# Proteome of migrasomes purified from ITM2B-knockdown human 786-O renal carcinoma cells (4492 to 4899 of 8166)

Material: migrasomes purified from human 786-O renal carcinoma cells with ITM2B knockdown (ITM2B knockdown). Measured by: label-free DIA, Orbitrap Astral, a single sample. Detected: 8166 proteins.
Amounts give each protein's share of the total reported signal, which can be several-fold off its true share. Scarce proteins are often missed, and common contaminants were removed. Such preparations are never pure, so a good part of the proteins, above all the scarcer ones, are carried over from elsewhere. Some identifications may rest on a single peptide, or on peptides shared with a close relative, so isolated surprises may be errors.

| gene | abundance (ppm) | usual location |
| --- | --- | --- |
| NDUFA12 | 13 | mitochondrion |
| CHURC1 | 13 |  |
| UTP6 | 13 | nucleus and nucleolus |
| BCAR3 | 13 | cytoplasm and cell junction |
| RAB2B | 13 | cell membrane and endoplasmic reticulum |
| BCAS2 | 13 | nucleus and nucleolus |
| CAAP1 | 13 |  |
| DCBLD2 | 13 | membrane |
| SCAF4 | 13 | nucleus |
| ARMC1 | 13 | cytoplasm and mitochondrion |
| KCTD10 | 13 | nucleus |
| CKS1B | 13 |  |
| SLC35A2 | 13 | endoplasmic reticulum and Golgi |
| GTF2A2 | 13 | nucleus |
| LAMTOR2 | 13 | late endosome membrane and lysosome |
| PTPN2 | 13 | endoplasmic reticulum and nucleus |
| HDAC6 | 13 | cytoplasm and cytoskeleton |
| LDAF1 | 13 | endoplasmic reticulum and lipid droplet |
| ARFGEF2 | 13 | cytoplasm and membrane |
| ZFP36L1 | 13 | nucleus and cytoplasm |
| DCTN5 | 13 | cytoplasm and cytoskeleton |
| PRUNE1 | 13 | cytoplasm and nucleus |
| NPEPL1 | 13 |  |
| CNNM4 | 13 | cell membrane |
| SIPA1L3 | 13 | apical cell membrane |
| TCOF1 | 13 | nucleus and nucleolus |
| MSRA | 13 | mitochondrion and cytoplasm |
| ZNFX1 | 13 | mitochondrion and cytoplasm |
| MOCOS | 13 |  |
| LCMT1 | 13 |  |
| TMEM69 | 13 | membrane |
| DHFR | 13 | mitochondrion and cytoplasm |
| PIGN | 13 | endoplasmic reticulum |
| SLC44A2 | 13 | cell membrane and mitochondrion |
| VRK1 | 13 | nucleus and cytoplasm |
| RAB11A | 13 | cell membrane and endosome membrane |
| KDM3B | 13 | nucleus |
| PKN1 | 13 | cytoplasm and nucleus |
| SMYD5 | 13 | cytoplasm |
| TRAPPC5 | 13 | Golgi and endoplasmic reticulum |
| ZMYM3 | 13 | nucleus |
| POGLUT3 | 12 | endoplasmic reticulum |
| MRC2 | 12 | membrane |
| COPS7B | 12 | cytoplasm and nucleus |
| TRIM3 | 12 | cytoplasm and early endosome |
| LARP7 | 12 | nucleus and nucleoplasm |
| POMP | 12 | cytoplasm and cytosol |
| NFIC | 12 | nucleus |
| ZDHHC6 | 12 | endoplasmic reticulum |
| WDR36 | 12 | nucleus and nucleolus |
| C1QL1 | 12 | secreted |
| RNASEL | 12 | cytoplasm and mitochondrion |
| EHBP1 | 12 | cytoplasm and membrane |
| DDB2 | 12 | nucleus and chromosome |
| MRPS21 | 12 | mitochondrion |
| C6orf89 | 12 | Golgi and midbody |
| ISCA2 | 12 | mitochondrion |
| BAZ1A | 12 | nucleus |
| NUDT16L1 | 12 | nucleus |
| DPH5 | 12 |  |
| NTRK3 | 12 | membrane |
| DDI2 | 12 | cytoplasm and cytosol |
| STX3 | 12 | apical cell membrane and nucleus |
| PTRHD1 | 12 |  |
| AUH | 12 | mitochondrion |
| PDCD1LG2 | 12 | secreted and endomembrane system |
| NELFB | 12 | nucleus |
| ARHGAP27 | 12 | cytoplasm and membrane |
| AMDHD2 | 12 |  |
| MDC1 | 12 | nucleus and chromosome |
| GLRX | 12 | cytoplasm |
| HAUS2 | 12 | cytoplasm and cytoskeleton |
| CARNMT1 | 12 | cytoplasm and cytosol |
| LPL | 12 | cell membrane and secreted |
| SRPK2 | 12 | cytoplasm and nucleus |
| SMAD5 | 12 | cytoplasm and nucleus |
| WASHC2A | 12 | early endosome membrane and cell membrane |
| PARG | 12 | nucleus and cytoplasm |
| MT2A/MT1G/MT1X | 12 |  |
| PAFAH2 | 12 | cytoplasm and membrane |
| B3GALT5 | 12 | Golgi |
| COMMD7 | 12 | cytoplasmic vesicle |
| PTPRA | 12 | cell membrane and cell junction |
| COL18A1 | 12 | secreted and extracellular space |
| DICER1 | 12 | cytoplasm and perinuclear region |
| TMEM184C | 12 | membrane |
| WDR73 | 12 | cytoplasm and cytoskeleton |
| TTC4 | 12 | nucleus and nucleoplasm |
| TMLHE | 12 | mitochondrion |
| FNBP1 | 12 | cytoplasm and cytoskeleton |
| FGFR1OP2 | 12 | cytoplasm |
| TLCD1 | 12 | cell membrane |
| CCAR1 | 12 | cytoplasm and perinuclear region |
| CTRB1/CTRB2 | 12 | secreted and extracellular space |
| PRORP | 12 | mitochondrion |
| BLTP3B | 12 | cytoplasm and cytosol |
| AZGP1 | 12 | secreted |
| SLMAP | 12 | cell membrane and sarcolemma |
| LPCAT4 | 12 | endoplasmic reticulum |
| EMC9 | 12 | endoplasmic reticulum |
| RGS19 | 12 | membrane |
| ACVR1 | 12 | membrane |
| RAPH1 | 12 | cell membrane and cell projection |
| THOC2 | 12 | nucleus and cytoplasm |
| PIK3C3 | 12 | midbody and late endosome |
| GATD1 | 12 | secreted and early endosome |
| TSC22D4 | 12 | nucleus and cytoplasm |
| PWP2 | 12 | nucleus and nucleolus |
| RSPRY1 | 12 | secreted |
| DEPDC1B | 12 |  |
| BTN3A3 | 12 | cell membrane |
| ARIH2 | 12 | nucleus and cytoplasm |
| HSF1 | 12 | nucleus and cytoplasm |
| BCKDHA | 12 | mitochondrion |
| ATP7A | 12 | Golgi and cell membrane |
| SNAP29 | 12 | cytoplasm and Golgi |
| WBP2 | 12 | cytoplasm and nucleus |
| SLC39A6 | 12 | cell membrane and cell projection |
| SDAD1 | 12 | nucleus and nucleolus |
| NTMT1 | 12 | nucleus |
| YIPF2 | 12 | Golgi and late endosome membrane |
| FHOD1 | 12 | cytoplasm and cytoskeleton |
| AK6 | 12 | cytoplasm and nucleus |
| SAP30BP | 12 | nucleus |
| POMT2 | 12 | endoplasmic reticulum |
| SORCS2 | 12 | cell membrane and cell projection |
| TFDP1 | 12 | nucleus and cytoplasm |
| ZBTB1 | 12 | nucleus and nucleoplasm |
| LCP1 | 12 | cytoplasm and cytoskeleton |
| TRABD2A | 12 | cell membrane |
| PPP4R3A | 12 | cytoplasm and cytoskeleton |
| PPAN | 12 | nucleus and nucleolus |
| SON | 12 | nucleus |
| UBE2J2 | 12 | endoplasmic reticulum |
| HEATR6 | 12 |  |
| SLC9A7 | 12 | Golgi and recycling endosome membrane |
| TMEM19 | 12 | membrane |
| RIOK2 | 12 | cytoplasm |
| IL18R1 | 12 | membrane |
| EMG1 | 12 | nucleus and nucleolus |
| RIN1 | 12 | cytoplasm and membrane |
| TMEM38B | 12 | endoplasmic reticulum |
| INTS11 | 12 | nucleus and cytoplasm |
| RLIG1 | 12 |  |
| DOCK6 | 12 | cytoplasm and perinuclear region |
| HEBP2 | 12 | cytoplasm and mitochondrion |
| ANAPC7 | 12 | cytoplasm and cytoskeleton |
| PIN4 | 12 | nucleus and nucleolus |
| SAMHD1 | 12 | nucleus and chromosome |
| RBFA | 12 | mitochondrion |
| FAIM | 12 | cytoplasm |
| USP4 | 12 | cytoplasm and nucleus |
| UBE4B | 12 | cytoplasm and nucleus |
| CHRNE | 12 | postsynaptic cell membrane and cell membrane |
| STX10 | 12 | Golgi |
| STMN2 | 12 | cytoplasm and perinuclear region |
| CC2D1B | 12 | nucleus |
| LZTR1 | 12 | endomembrane system and recycling endosome |
| GNG4 | 12 | cell membrane |
| BCAM | 12 | cell membrane |
| TKFC | 12 |  |
| MMS22L | 12 | nucleus and chromosome |
| ASAP2 | 12 | cytoplasm and Golgi |
| SPHK1 | 12 | cytoplasm and nucleus |
| UBR2 | 12 | nucleus and chromosome |
| SLTM | 12 | nucleus |
| ZC3HAV1L | 12 |  |
| TRIM59 | 12 | endoplasmic reticulum |
| STON1 | 12 | cytoplasm and membrane |
| DDX41 | 12 | nucleus and cytoplasm |
| CHAF1A | 12 | nucleus |
| PLPP1 | 12 | cell membrane and apical cell membrane |
| ANGPTL6 | 12 | secreted |
| TAF2 | 12 | nucleus |
| NUBPL | 12 | mitochondrion |
| MED14 | 12 | nucleus |
| CCDC22 | 12 | endosome and cytoplasm |
| HEATR3 | 12 |  |
| PTGR2 | 12 | cytoplasm |
| MICB | 12 | cell membrane |
| POLG | 12 | mitochondrion |
| SYNE1 | 11 | nucleus and cytoplasm |
| COA5 | 11 |  |
| HGFAC | 11 | secreted |
| RAB4A | 11 | membrane and cytoplasm |
| RIOK1 | 11 | cytoplasm and cytosol |
| COL4A1 | 11 | secreted and extracellular space |
| CES2 | 11 | endoplasmic reticulum |
| NDUFAF5 | 11 | mitochondrion |
| COMMD6 | 11 | nucleus and cytoplasm |
| COL14A1 | 11 | secreted and extracellular space |
| SERPINB8 | 11 | cytoplasm |
| EIPR1 | 11 | Golgi |
| SRSF4 | 11 | nucleus |
| SLCO2A1 | 11 | cell membrane and basal cell membrane |
| RAE1 | 11 | cytoplasm and nucleus |
| ENY2 | 11 | nucleus and nucleoplasm |
| ZDHHC3 | 11 | Golgi |
| RCOR1 | 11 | nucleus |
| NEMP1 | 11 | nucleus |
| AP4B1 | 11 | Golgi |
| CC2D1A | 11 | cytoplasm and nucleus |
| KBTBD4 | 11 |  |
| SNX17 | 11 | cytoplasm and early endosome |
| CSTF3 | 11 | nucleus |
| SPC24 | 11 | nucleus and chromosome |
| OXNAD1 | 11 |  |
| VPS37A | 11 | late endosome membrane and nucleus |
| NUP107 | 11 | nucleus and nuclear pore complex |
| LRP8 | 11 | cell membrane and secreted |
| SCYL2 | 11 | cytoplasmic vesicle and clathrin-coated vesicle |
| CHUK | 11 | cytoplasm and nucleus |
| EXOSC5 | 11 | nucleus and nucleolus |
| POGK | 11 | nucleus |
| TSPAN6 | 11 | membrane |
| SPC25 | 11 | nucleus and chromosome |
| SLC2A8 | 11 | cell membrane and cytoplasmic vesicle membrane |
| SAP18 | 11 | nucleus and cytoplasm |
| ARFGAP3 | 11 | cytoplasm and Golgi |
| XPO6 | 11 | nucleus and cytoplasm |
| TRIM33 | 11 | nucleus |
| RING1 | 11 | nucleus |
| STAMBPL1 | 11 |  |
| PKP3 | 11 | nucleus and cell junction |
| EXOSC3 | 11 | cytoplasm and nucleus |
| AVL9 | 11 | recycling endosome and membrane |
| MOSPD1 | 11 | endoplasmic reticulum and Golgi |
| SPNS1 | 11 | lysosome and mitochondrion |
| SLC4A4 | 11 | basolateral cell membrane and cell membrane |
| NMT2 | 11 | cytoplasm and membrane |
| NUDT3 | 11 | cytoplasm and nucleus |
| CDK12 | 11 | nucleus |
| USP46 | 11 | cytoplasm |
| CTDSPL2 | 11 |  |
| SERINC2 | 11 | cell membrane |
| HLA-H | 11 | cell membrane |
| OGFRL1 | 11 |  |
| COL3A1 | 11 | secreted and extracellular space |
| PPP1R37 | 11 |  |
| DIXDC1 | 11 | cell junction and focal adhesion |
| YIPF4 | 11 | Golgi |
| GRWD1 | 11 | nucleus and nucleolus |
| SLC11A2 | 11 | early endosome membrane and apical cell membrane |
| TUBGCP3 | 11 | cytoplasm and cytoskeleton |
| TLR3 | 11 | endoplasmic reticulum and endosome membrane |
| DPY19L4 | 11 | membrane |
| PLEKHG3 | 11 | cytoplasm and cytoskeleton |
| OSBPL9 | 11 | late endosome membrane and Golgi |
| CUL4A | 11 |  |
| FRMD8 | 11 | cytoplasm and cytosol |
| AP1S3 | 11 | Golgi and cytoplasmic vesicle membrane |
| SCLT1 | 11 | cytoplasm and cytoskeleton |
| LIG1 | 11 | nucleus |
| WDR62 | 11 | nucleus and cytoplasm |
| HIGD1A | 11 | mitochondrion |
| FCHO2 | 11 | membrane and clathrin-coated pit |
| ANKS1A | 11 | cytoplasm and cell projection |
| ACBD5 | 11 | peroxisome |
| MBOAT1 | 11 | endoplasmic reticulum |
| EPB41 | 11 | cytoplasm and cytoskeleton |
| ARID2 | 11 | nucleus |
| DMXL1 | 11 |  |
| GTPBP2 | 11 |  |
| RAB43 | 11 | cytoplasmic vesicle and phagosome |
| ELP3 | 11 | cytoplasm and nucleus |
| FECH | 11 | mitochondrion |
| USP28 | 11 | nucleus and nucleoplasm |
| B3GALT6 | 11 | Golgi |
| CWC22 | 11 | nucleus |
| MAPDA | 11 |  |
| VPS26B | 11 | cytoplasm and membrane |
| CEBPZ | 11 | nucleus |
| ARSA | 11 | endoplasmic reticulum and lysosome |
| YTHDC2 | 11 | cytoplasm and perinuclear region |
| GCNT2 | 11 | Golgi |
| TRMT61B | 11 | mitochondrion |
| C12orf57 | 11 | cytoplasm |
| PCNP | 11 | nucleus |
| WDR33 | 11 | nucleus |
| POLR1F | 11 | nucleus and nucleolus |
| FCF1 | 11 | nucleus and nucleolus |
| CTPS2 | 11 |  |
| DLGAP4 | 11 | membrane |
| RDH10 | 11 | microsome membrane and endoplasmic reticulum |
| TRUB1 | 11 | nucleus and cytoplasm |
| ARHGAP26 | 11 | endosome membrane and cytoplasm |
| PTPRS | 11 | cell membrane and cell projection |
| DROSHA | 11 | nucleus and nucleolus |
| HSCB | 11 | cytoplasm and mitochondrion |
| ANGEL2 | 11 |  |
| NTNG1 | 11 | cell membrane |
| STX6 | 11 | Golgi and recycling endosome membrane |
| FDX1 | 11 | mitochondrion |
| SPATA20 | 11 | secreted |
| HSP90AA4P | 11 | cytoplasm |
| NOB1 | 11 | nucleus |
| B3GLCT | 11 | endoplasmic reticulum |
| RNASEH1 | 11 | cytoplasm |
| KLHL9 | 11 |  |
| EXOSC10 | 11 | cytoplasm and nucleus |
| SMIM11 | 11 | membrane |
| TMEM126B | 11 | mitochondrion |
| POLD2 | 11 | nucleus |
| CLSTN1 | 11 | postsynaptic cell membrane and endoplasmic reticulum |
| CHMP7 | 11 | cytoplasm and nucleus |
| DNAJC22 | 11 | membrane |
| CDC73 | 11 | nucleus |
| CNIH1 | 11 | endoplasmic reticulum and Golgi |
| FSTL3 | 11 | secreted and nucleus |
| CDC42BPA | 11 | cytoplasm and cell projection |
| RGPD8/RGPD5 | 11 |  |
| MPC1 | 11 | mitochondrion |
| GPR176 | 11 | cell membrane |
| RNF139 | 11 | endoplasmic reticulum |
| EREG | 11 | secreted and extracellular space |
| PEX26 | 11 | peroxisome |
| SFXN4 | 11 | mitochondrion |
| RABEP1 | 11 | cytoplasm and early endosome |
| C6orf47 | 11 |  |
| TMEM185B | 11 | membrane |
| METTL3 | 11 | nucleus and cytoplasm |
| DCUN1D3 | 11 | cell membrane and cytoplasm |
| UBA7 | 11 | cytoplasm and nucleus |
| FAM20C | 11 | Golgi and secreted |
| MED16 | 11 | nucleus |
| SELENOI | 11 | endoplasmic reticulum |
| FHIT | 11 | cytoplasm and mitochondrion |
| DLG4 | 11 | cell membrane and postsynaptic density |
| RPRD2 | 11 |  |
| LRRC14 | 11 | cytoplasm |
| PPARD | 11 | nucleus |
| KIAA0319L | 11 | cytoplasmic granule membrane and Golgi |
| CDC34 | 11 | cytoplasm and nucleus |
| HAX1 | 11 | mitochondrion and endoplasmic reticulum |
| PIAS2 | 11 | nucleus and pml body |
| TLCD3A | 11 | cell membrane |
| MIS18A | 11 | nucleus and chromosome |
| NCK2 | 11 | cytoplasm and endoplasmic reticulum |
| LDLR | 11 | cell membrane and membrane |
| CCNDBP1 | 11 | cytoplasm and nucleus |
| CAMSAP1 | 11 | cytoplasm and cytoskeleton |
| RRP1 | 11 | nucleus and nucleolus |
| DNAJC25 | 11 | membrane |
| RMND5A | 11 | nucleus and nucleoplasm |
| TTC7A | 11 | cytoplasm and cell membrane |
| SMYD4 | 11 | nucleus and cytoplasm |
| TLNRD1 | 11 |  |
| SLCO3A1 | 11 | basolateral cell membrane and apical cell membrane |
| ARSB | 11 | lysosome and cell surface |
| B4GALT4 | 11 | Golgi and secreted |
| CMSS1 | 10 |  |
| IRS1 | 10 | cytoplasm and nucleus |
| AMACR | 10 | peroxisome and mitochondrion |
| EXOSC6 | 10 | cytoplasm and nucleus |
| CHRAC1 | 10 | nucleus |
| USP11 | 10 | nucleus and cytoplasm |
| ARAF | 10 |  |
| HPS5 | 10 | cytoplasm and cytosol |
| POLR3B | 10 | nucleus and cytoplasm |
| POP4 | 10 | nucleus and nucleolus |
| NAA30 | 10 | cytoplasm and nucleus |
| NTAN1 | 10 | cytoplasm |
| AP4M1 | 10 | Golgi and early endosome |
| PHYH | 10 | peroxisome |
| SLC1A1 | 10 | cell membrane and apical cell membrane |
| RAB38 | 10 | cell membrane and melanosome |
| CCDC124 | 10 | cytoplasm and cytoskeleton |
| NAV2 | 10 | nucleus |
| DNM3 | 10 | cytoplasm and cytoskeleton |
| GPRIN2 | 10 |  |
| TBCEL | 10 | cytoplasm and cytoskeleton |
| EEF1AKMT2 | 10 | cytoplasm and nucleus |
| CD2BP2 | 10 | cytoplasm and nucleus |
| WDR81 | 10 | early endosome membrane and late endosome membrane |
| ZDHHC18 | 10 | Golgi |
| PDCD11 | 10 | nucleus and nucleolus |
| GPC6 | 10 | cell membrane and secreted |
| IL10RB | 10 | membrane |
| AGO1 | 10 | cytoplasm and p-body |
| USP39 | 10 | nucleus |
| RXRB | 10 | nucleus and cytoplasm |
| ASF1B | 10 | nucleus and cytoplasm |
| NOTCH2 | 10 | cell membrane and nucleus |
| CRYZL1 | 10 | early endosome |
| CHCHD5 | 10 | mitochondrion |
| RNF20 | 10 | nucleus |
| UBE2R2 | 10 |  |
| SEMA3A | 10 | secreted |
| EDF1 | 10 | cytoplasm and nucleus |
| F8 | 10 | secreted and extracellular space |
| SRBD1 | 10 |  |
| PHIP | 10 | nucleus |
| RAP2A | 10 | midbody and cell projection |
| CCNT1 | 10 | nucleus |
| IL18 | 10 | cytoplasm and cytosol |
| ATP10D | 10 | cell membrane and endoplasmic reticulum |
| NELFE | 10 | nucleus and chromosome |
| FAM83H | 10 | cytoplasm and cytoskeleton |
| NAA20 | 10 | cytoplasm and nucleus |
| SLC25A44 | 10 | mitochondrion |
| STAT5B | 10 | cytoplasm and nucleus |
| ZNF326 | 10 | nucleus |
| NOSIP | 10 | cytoplasm and nucleus |
| FTSJ3 | 10 | nucleus and nucleolus |
| BTN3A2 | 10 | cell membrane |
| BPGM | 10 |  |
| PTPRM | 10 | cell membrane |
| MRPS11 | 10 | mitochondrion |